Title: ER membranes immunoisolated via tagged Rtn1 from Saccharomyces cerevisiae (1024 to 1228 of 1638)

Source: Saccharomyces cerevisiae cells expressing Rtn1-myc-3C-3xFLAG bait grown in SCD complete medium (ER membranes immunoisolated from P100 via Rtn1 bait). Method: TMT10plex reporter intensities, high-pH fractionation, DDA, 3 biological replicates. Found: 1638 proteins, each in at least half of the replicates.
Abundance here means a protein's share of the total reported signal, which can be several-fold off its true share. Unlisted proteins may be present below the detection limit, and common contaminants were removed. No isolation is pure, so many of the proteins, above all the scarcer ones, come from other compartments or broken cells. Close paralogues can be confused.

NMD2 Nonsense-mediated mRNA decay protein 2 [P38798] | 110 ppm, annotated in: cytoplasm
CWC22 Pre-mRNA-splicing factor CWC22 [P53333] | 110 ppm, annotated in: cytoplasm and nucleus
PKH1 Serine/threonine-protein kinase PKH1 [Q03407] | 110 ppm
OPT1 Oligopeptide transporter 1 [P40897] | 110 ppm, annotated in: cell membrane
YPK1 Serine/threonine-protein kinase YPK1 [P12688] | 110 ppm, annotated in: cytoplasm and cell membrane
RCY1 Recyclin-1 [P39531] | 110 ppm, annotated in: cytoplasm and bud neck
FAB1 1-phosphatidylinositol 3-phosphate 5-kinase FAB1 [P34756] | 110 ppm, annotated in: vacuole and endosome membrane
KIC1 Serine/threonine-protein kinase KIC1 [P38692] | 110 ppm
SSU1 Sulfite efflux pump SSU1 [P41930] | 110 ppm, annotated in: cell membrane
NPR3 Nitrogen permease regulator 3 [P38742] | 110 ppm, annotated in: vacuole
CSE1 Importin alpha re-exporter [P33307] | 110 ppm, annotated in: cytoplasm and nucleus
BSP1 F-actin capping regulator BSP1 [Q06604] | 110 ppm, annotated in: cytoplasm and cytoskeleton
TIF6 Eukaryotic translation initiation factor 6 [Q12522] | 110 ppm, annotated in: cytoplasm and nucleus
YPC1 Alkaline ceramidase YPC1 [P38298] | 110 ppm, annotated in: endoplasmic reticulum
CIN8 Kinesin-like protein CIN8 [P27895] | 110 ppm, annotated in: cytoplasm and cytoskeleton
RFC3 Replication factor C subunit 3 [P38629] | 110 ppm, annotated in: nucleus
PEX22 Peroxisome assembly protein 22 [P39718] | 110 ppm, annotated in: peroxisome
SRF1 Regulator of phospholipase D SRF1 [Q12516] | 110 ppm, annotated in: membrane
DCK1 DOCK-like protein 1 [Q06409] | 110 ppm, annotated in: cytoplasm and mitochondrion
MPO1 2-hydroxy-palmitic acid dioxygenase MPO1 [P25338] | 110 ppm, annotated in: endoplasmic reticulum
RHO3 GTP-binding protein RHO3 [Q00245] | 110 ppm, annotated in: cell membrane
VMA9 V-type proton ATPase subunit e [Q3E7B6] | 110 ppm, annotated in: vacuole
LAA1 AP-1 accessory protein LAA1 [P39526] | 110 ppm, annotated in: Golgi and cytoplasmic vesicle
DUF1 DUB-associated factor 1 [Q99247] | 110 ppm, annotated in: cytoplasm
AVT3 Vacuolar amino acid transporter 3 [P36062] | 110 ppm, annotated in: vacuole
AIM44 Altered inheritance of mitochondria protein 44 [Q99299] | 110 ppm, annotated in: bud neck
CYK3 Cytokinesis protein 3 [Q07533] | 110 ppm, annotated in: cytoplasm and bud neck
YBL029C-A UPF0768 protein YBL029C-A [Q3E756] | 110 ppm, annotated in: cell membrane
IRC5 Uncharacterized ATP-dependent helicase IRC5 [P43610] | 110 ppm, annotated in: nucleus
KTR5 Probable mannosyltransferase KTR5 [P53966] | 100 ppm, annotated in: membrane
NYV1 Vacuolar v-SNARE NYV1 [Q12255] | 100 ppm, annotated in: vacuole
COQ1 Hexaprenyl pyrophosphate synthase, mitochondrial [P18900] | 100 ppm, annotated in: mitochondrion
ORC1 Origin recognition complex subunit 1 [P54784] | 100 ppm, annotated in: nucleus
RRM3 ATP-dependent DNA helicase RRM3 [P38766] | 100 ppm, annotated in: nucleus and chromosome
MDS3 Negative regulator of sporulation MDS3 [P53094] | 100 ppm, annotated in: cytoplasm
LCP5 U3 small nucleolar ribonucleoprotein protein LCP5 [P40079] | 100 ppm, annotated in: nucleus and nucleolus
RDL2 Thiosulfate sulfurtransferase RDL2, mitochondrial [Q08742] | 100 ppm, annotated in: mitochondrion
NUT1 Mediator of RNA polymerase II transcription subunit 5 [P53114] | 100 ppm, annotated in: nucleus
DEG1 tRNA pseudouridine(38/39) synthase [P31115] | 100 ppm, annotated in: nucleus
TOM20 Mitochondrial import receptor subunit TOM20 [P35180] | 100 ppm, annotated in: mitochondrion
NGG1 SAGA complex subunit NGG1 [P32494] | 100 ppm, annotated in: nucleus
YGR283C Putative methyltransferase YGR283C [P53336] | 100 ppm, annotated in: nucleus and nucleolus
VPS3 Vacuolar protein sorting-associated protein 3 [P23643] | 100 ppm, annotated in: cytoplasm
TMN3 Transmembrane 9 superfamily member 3 [P40071] | 100 ppm, annotated in: Golgi
SIR4 Regulatory protein SIR4 [P11978] | 100 ppm, annotated in: nucleus
UME6 Transcriptional regulatory protein UME6 [P39001] | 100 ppm, annotated in: nucleus
CEX1 Cytoplasmic export protein 1 [Q12453] | 100 ppm, annotated in: cytoplasm
COX15 Heme A synthase COX15 [P40086] | 100 ppm, annotated in: mitochondrion
MDL2 ATP-dependent permease MDL2, mitochondrial [P33311] | 100 ppm, annotated in: mitochondrion
STE18 Guanine nucleotide-binding protein subunit gamma [P18852] | 99 ppm, annotated in: membrane
SUR7 Protein SUR7 [P54003] | 99 ppm, annotated in: cell membrane
MSC2 Probable zinc transporter MSC2 [Q03455] | 99 ppm, annotated in: endoplasmic reticulum and nucleus
FRE1 Ferric/cupric reductase transmembrane component 1 [P32791] | 99 ppm, annotated in: cell membrane
KEL2 Kelch repeat-containing protein 2 [P50090] | 99 ppm
DYN1 Dynein heavy chain, cytoplasmic [P36022] | 98 ppm, annotated in: cytoplasm and cytoskeleton
HOB2 Protein YPR117W [Q06116] | 97 ppm, annotated in: cell membrane and endoplasmic reticulum
SCY1 Protein kinase-like protein SCY1 [P53009] | 97 ppm
MUP1 High-affinity methionine permease [P50276] | 97 ppm, annotated in: membrane
YCL012C UPF0357 protein YCL012C [Q8J0M4] | 96 ppm
COA1 Cytochrome c oxidase assembly factor 1 [P40452] | 96 ppm, annotated in: mitochondrion
GYP8 GTPase-activating protein GYP8 [P43570] | 96 ppm
DUN1 DNA damage response protein kinase DUN1 [P39009] | 95 ppm, annotated in: nucleus
TPO2 Polyamine transporter 2 [P53283] | 95 ppm, annotated in: cell membrane
ACK1 Activator of C kinase protein 1 [Q07622] | 95 ppm
ODC1 Mitochondrial 2-oxodicarboxylate carrier 1 [Q03028] | 95 ppm, annotated in: mitochondrion
PLB2 Lysophospholipase 2 [Q03674] | 95 ppm, annotated in: secreted and cell wall
TRE2 Putative zinc metalloprotease TRE2 [Q08693] | 95 ppm, annotated in: membrane
YVC1 Calcium channel YVC1 [Q12324] | 95 ppm, annotated in: vacuole
PIC2 Mitochondrial phosphate carrier protein 2 [P40035] | 95 ppm, annotated in: mitochondrion
RAD5 DNA repair protein RAD5 [P32849] | 95 ppm, annotated in: cytoplasm and nucleus
SMC5 Structural maintenance of chromosomes protein 5 [Q08204] | 95 ppm, annotated in: nucleus and chromosome
YDR061W Uncharacterized ABC transporter ATP-binding protein YDR061W [Q12298] | 95 ppm, annotated in: mitochondrion
IML2 Inclusion body clearance protein IML2 [P47031] | 94 ppm, annotated in: cytoplasm and nucleus
TPO1 Polyamine transporter 1 [Q07824] | 94 ppm, annotated in: cell membrane
ASI3 Probable ERAD-associated E3 ubiquitin-protein ligase ASI1 [P53983] | 93 ppm, annotated in: nucleus
PHM7 Phosphate metabolism protein 7 [Q12252] | 93 ppm, annotated in: cell membrane
ESBP6 Uncharacterized transporter ESBP6 [P53918] | 93 ppm, annotated in: endoplasmic reticulum
ALG14 UDP-N-acetylglucosamine transferase subunit ALG14 [P38242] | 93 ppm, annotated in: endoplasmic reticulum and nucleus
MSP1 Outer mitochondrial transmembrane helix translocase [P28737] | 92 ppm, annotated in: mitochondrion and peroxisome
DSC3 DSC E3 ubiquitin ligase complex subunit 3 [Q12015] | 92 ppm, annotated in: endoplasmic reticulum
EXO70 Exocyst complex component EXO70 [P19658] | 92 ppm, annotated in: cytoplasmic vesicle and secretory vesicle
GIP4 GLC7-interacting protein 4 [P39732] | 92 ppm, annotated in: cytoplasm
BEM3 GTPase-activating protein BEM3 [P32873] | 92 ppm, annotated in: cytoplasm
SAK1 SNF1-activating kinase 1 [P38990] | 91 ppm, annotated in: cytoplasm
YAK1 Dual specificity protein kinase YAK1 [P14680] | 91 ppm, annotated in: cytoplasm and nucleus
YOR296W Uncharacterized protein YOR296W [Q08748] | 91 ppm, annotated in: cytoplasm
HNM1 Choline transporter [P19807] | 91 ppm, annotated in: membrane
YSC83 UPF0744 protein YSC83 [P32792] | 90 ppm, annotated in: mitochondrion
AVT6 Vacuolar amino acid transporter 6 [P40074] | 90 ppm, annotated in: vacuole
XDJ1 DnaJ protein homolog XDJ1 [P39102] | 90 ppm, annotated in: mitochondrion
SCH9 Serine/threonine-protein kinase SCH9 [P11792] | 90 ppm
MRL1 Mannose 6-phosphate receptor-like protein 1 [Q06815] | 89 ppm, annotated in: Golgi and endosome membrane
ERP6 Protein ERP6 [P53198] | 88 ppm, annotated in: endoplasmic reticulum
VPS41 Vacuolar protein sorting-associated protein 41 [P38959] | 88 ppm, annotated in: vacuole
COX11 Cytochrome c oxidase assembly protein COX11, mitochondrial [P19516] | 88 ppm, annotated in: mitochondrion
LMO1 ELMO family protein LMO1 [Q07799] | 88 ppm, annotated in: cytoplasm and mitochondrion
HOS4 Protein HOS4 [P40480] | 88 ppm
SDH2 Succinate dehydrogenase [ubiquinone] iron-sulfur subunit, mitochondrial [P21801] | 88 ppm, annotated in: mitochondrion
GNT1 Glucose N-acetyltransferase 1 [Q12096] | 87 ppm, annotated in: Golgi and vacuole
NRT1 Nicotinamide riboside transporter 1 [Q08485] | 87 ppm, annotated in: cell membrane
MIC12 MICOS complex subunit MIC12 [P38341] | 86 ppm, annotated in: mitochondrion
CYT2 Holocytochrome-c1 synthase [Q00873] | 86 ppm, annotated in: mitochondrion
CAT5 5-demethoxyubiquinone hydroxylase, mitochondrial [P41735] | 86 ppm, annotated in: mitochondrion
YCR043C Uncharacterized protein YCR043C [P25361] | 85 ppm
HUA2 Protein HUA2 [Q12134] | 85 ppm, annotated in: cytoplasm
IZH4 ADIPOR-like receptor IZH4 [Q99393] | 85 ppm, annotated in: endoplasmic reticulum
NPR2 Nitrogen permease regulator 2 [P39923] | 85 ppm, annotated in: vacuole
RIM2 Mitochondrial pyrimidine nucleotide transporter RIM2 [P38127] | 84 ppm, annotated in: mitochondrion
TMN2 Transmembrane 9 superfamily member 2 [Q04562] | 84 ppm, annotated in: vacuole
PEX10 Peroxisome biogenesis factor 10 [Q05568] | 84 ppm, annotated in: peroxisome
SHE4 SWI5-dependent HO expression protein 4 [P51534] | 84 ppm, annotated in: cytoplasm
AVO1 Target of rapamycin complex 2 subunit AVO1 [Q08236] | 84 ppm, annotated in: cell membrane and vacuole
CNM67 Chaotic nuclear migration protein 67 [P53865] | 84 ppm, annotated in: cytoplasm and cytoskeleton
QCR7 Cytochrome b-c1 complex subunit 7, mitochondrial [P00128] | 84 ppm, annotated in: mitochondrion
STE4 Guanine nucleotide-binding protein subunit beta [P18851] | 84 ppm
YDR262W FAS1 domain-containing protein YDR262W [Q12331] | 83 ppm, annotated in: vacuole
YAP1801 Clathrin coat assembly protein AP180A [P38856] | 83 ppm, annotated in: bud and bud neck
REX4 RNA exonuclease 4 [Q08237] | 83 ppm, annotated in: nucleus
YDR415C Probable aminopeptidase YDR415C [Q04033] | 83 ppm
CPR8 Peptidyl-prolyl cis-trans isomerase CYP8 [P53728] | 83 ppm
UIP5 Protein UIP5 [P36137] | 83 ppm, annotated in: nucleus
BSC6 Bypass of stop codon protein 6 [Q08280] | 83 ppm, annotated in: Golgi
PST1 Cell wall mannoprotein PST1 [Q12355] | 82 ppm, annotated in: cell membrane and secreted
RPF2 Ribosome biogenesis protein RPF2 [P36160] | 82 ppm, annotated in: nucleus and nucleolus
YOR385W Uncharacterized protein YOR385W [Q08909] | 82 ppm, annotated in: cytoplasm
VBA4 Vacuolar basic amino acid transporter 4 [Q04602] | 82 ppm, annotated in: vacuole
UTP18 U3 small nucleolar RNA-associated protein 18 [P40362] | 82 ppm, annotated in: nucleus and nucleolus
YDR381C-A Uncharacterized mitochondrial outer membrane protein YDR381C-A [Q3E6R5] | 82 ppm, annotated in: mitochondrion
YDL157C Uncharacterized protein YDL157C, mitochondrial [Q12082] | 81 ppm, annotated in: mitochondrion
YLR326W Uncharacterized membrane protein YLR326W [Q06170] | 81 ppm, annotated in: membrane
OMA1 Mitochondrial metalloendopeptidase OMA1 [P36163] | 81 ppm, annotated in: mitochondrion
SLG1 Protein SLG1 [P54867] | 80 ppm, annotated in: cell membrane
COQ9 Ubiquinone biosynthesis protein COQ9, mitochondrial [Q05779] | 80 ppm, annotated in: mitochondrion
FAR11 Factor arrest protein 11 [P53917] | 80 ppm
PRI1 DNA primase small subunit [P10363] | 80 ppm
MGL2 Monoacylglycerol lipase [Q03649] | 80 ppm
IMP2' Sugar utilization regulatory protein IMP2 [P32351] | 80 ppm
ASI2 Protein ASI2 [P53895] | 80 ppm, annotated in: nucleus
GRX6 Monothiol glutaredoxin-6 [Q12438] | 79 ppm, annotated in: vacuole
PSK2 Serine/threonine-protein kinase PSK2 [Q08217] | 79 ppm, annotated in: cytoplasm
EBS1 Nonsense-mediated mRNA decay factor EBS1 [Q03466] | 79 ppm, annotated in: nucleus and chromosome
PRP28 Pre-mRNA-splicing ATP-dependent RNA helicase PRP28 [P23394] | 78 ppm, annotated in: cytoplasm and nucleus
YGL117W Uncharacterized protein YGL117W [P53133] | 78 ppm
MRC1 Mediator of replication checkpoint protein 1 [P25588] | 78 ppm, annotated in: nucleus
SMC6 Structural maintenance of chromosomes protein 6 [Q12749] | 78 ppm, annotated in: nucleus and chromosome
AVT5 Vacuolar amino acid transporter 5 [P38176] | 77 ppm, annotated in: vacuole
VNX1 Low affinity vacuolar monovalent cation/H(+) antiporter [P42839] | 77 ppm, annotated in: vacuole
MGS1 DNA-dependent ATPase MGS1 [P40151] | 77 ppm, annotated in: nucleus
SPT14 Phosphatidylinositol N-acetylglucosaminyltransferase GPI3 subunit [P32363] | 76 ppm, annotated in: endoplasmic reticulum
POR2 Non-selective voltage-gated ion channel 2 [P40478] | 76 ppm, annotated in: mitochondrion
SAM50 Sorting assembly machinery 50 kDa subunit [P53969] | 76 ppm, annotated in: mitochondrion
DSF2 Protein DSF2 [P38213] | 76 ppm
IST1 Vacuolar protein sorting-associated protein IST1 [P53843] | 76 ppm, annotated in: cytoplasm and endosome
ARK1 Actin-regulating kinase 1 [P53974] | 75 ppm, annotated in: cytoplasm and cytoskeleton
OPY2 Protein OPY2 [Q06810] | 75 ppm, annotated in: cell membrane and vacuole
ASK10 Activator of SKN7 protein 10 [P48361] | 75 ppm, annotated in: cytoplasm
PEX15 Peroxisomal membrane protein PEX15 [Q08215] | 75 ppm, annotated in: peroxisome and endoplasmic reticulum
GPI1 Phosphatidylinositol N-acetylglucosaminyltransferase subunit GPI1 [P53306] | 75 ppm, annotated in: membrane
RBD2 Rhomboid-type serine protease 2 [Q12270] | 75 ppm, annotated in: Golgi
MOB1 DBF2 kinase activator protein MOB1 [P40484] | 75 ppm, annotated in: cytoplasm and nucleus
GAB1 GPI transamidase component GAB1 [P41733] | 74 ppm, annotated in: endoplasmic reticulum
PEP3 Vacuolar membrane protein PEP3 [P27801] | 74 ppm, annotated in: vacuole
DBF2 Cell cycle protein kinase DBF2 [P22204] | 74 ppm, annotated in: cytoplasm and cytoskeleton
YLR407W Uncharacterized protein YLR407W [Q06070] | 74 ppm, annotated in: cytoplasm and cell cortex
TVP23 Golgi apparatus membrane protein TVP23 [P38962] | 74 ppm, annotated in: Golgi
TGL3 Triacylglycerol lipase 3 [P40308] | 73 ppm, annotated in: lipid droplet
SQS1 Protein SQS1 [P53866] | 73 ppm, annotated in: cytoplasm and nucleus
SNX4 Sorting nexin-4 [P47057] | 73 ppm, annotated in: cytoplasm and cytosol
HSF1 Heat shock transcription factor [P10961] | 73 ppm, annotated in: nucleus
MRS4 Mitochondrial RNA-splicing protein MRS4 [P23500] | 73 ppm, annotated in: mitochondrion
YET2 Endoplasmic reticulum transmembrane protein 2 [Q04210] | 73 ppm, annotated in: endoplasmic reticulum
FOB1 DNA replication fork-blocking protein FOB1 [O13329] | 73 ppm, annotated in: nucleus and nucleolus
NPP1 Ectonucleotide pyrophosphatase/phosphodiesterase 1 [P25353] | 73 ppm, annotated in: membrane
SSK2 MAP kinase kinase kinase SSK2 [P53599] | 73 ppm
TGL5 Triacylglycerol lipase 5 [Q12043] | 73 ppm, annotated in: lipid droplet
PCL6 PHO85 cyclin-6 [P40038] | 72 ppm, annotated in: cytoplasm and nucleus
INA22 Inner membrane assembly complex subunit 22 [P40576] | 72 ppm, annotated in: mitochondrion
COX2 Cytochrome c oxidase subunit 2 [P00410] | 72 ppm, annotated in: mitochondrion
ECM7 Protein ECM7 [Q06200] | 72 ppm, annotated in: membrane
SHE9 Sensitive to high expression protein 9, mitochondrial [Q04172] | 72 ppm, annotated in: mitochondrion
KKQ8 Probable serine/threonine-protein kinase KKQ8 [P36004] | 72 ppm, annotated in: cytoplasm
TAH11 Cell division cycle protein CDT1 [P47112] | 72 ppm, annotated in: cytoplasm and nucleus
POL12 DNA polymerase alpha subunit B [P38121] | 72 ppm, annotated in: nucleus
RAX2 Bud site selection protein RAX2 [Q12465] | 72 ppm, annotated in: cell membrane and bud neck
YKL075C Uncharacterized protein YKL075C [P36083] | 72 ppm
AVT4 Vacuolar amino acid transporter 4 [P50944] | 71 ppm, annotated in: vacuole
RME1 Zinc finger protein RME1 [P32338] | 71 ppm, annotated in: nucleus
GDE1 Glycerophosphocholine phosphodiesterase GDE1 [Q02979] | 71 ppm, annotated in: cytoplasm
CWC27 Peptidyl-prolyl isomerase CWC27 [Q02770] | 71 ppm, annotated in: cytoplasm and nucleus
SIP5 Protein SIP5 [P40210] | 71 ppm, annotated in: cytoplasm
ATP20 ATP synthase subunit g, mitochondrial [Q12233] | 70 ppm, annotated in: mitochondrion
TRS130 Trafficking protein particle complex II-specific subunit 130 [Q03660] | 70 ppm, annotated in: Golgi
RRS1 Regulator of ribosome biosynthesis [Q08746] | 70 ppm, annotated in: nucleus
TTI1 TEL2-interacting protein 1 [P36097] | 70 ppm, annotated in: cytoplasm and nucleus
PPN2 Zinc-dependent endopolyphosphatase [P40152] | 69 ppm, annotated in: vacuole
MSB2 Signaling mucin MSB2 [P32334] | 69 ppm, annotated in: cell membrane
AIM3 Altered inheritance of mitochondria protein 3 [P38266] | 69 ppm, annotated in: membrane raft
ITR2 Myo-inositol transporter 2 [P30606] | 69 ppm, annotated in: cell membrane
PRK1 Actin-regulating kinase PRK1 [P40494] | 69 ppm, annotated in: cytoplasm and cytoskeleton
APS3 AP-3 complex subunit sigma [P47064] | 69 ppm, annotated in: Golgi and cytoplasmic vesicle membrane
QCR8 Cytochrome b-c1 complex subunit 8, mitochondrial [P08525] | 69 ppm, annotated in: mitochondrion
WSC2 Cell wall integrity and stress response component 2 [P53832] | 69 ppm, annotated in: cell membrane
BDF2 Bromodomain-containing factor 2 [Q07442] | 68 ppm, annotated in: cytoplasm and nucleus
ECM5 Protein ECM5 [Q03214] | 68 ppm, annotated in: nucleus
HCS1 DNA polymerase alpha-associated DNA helicase A [P34243] | 68 ppm, annotated in: cytoplasm and nucleus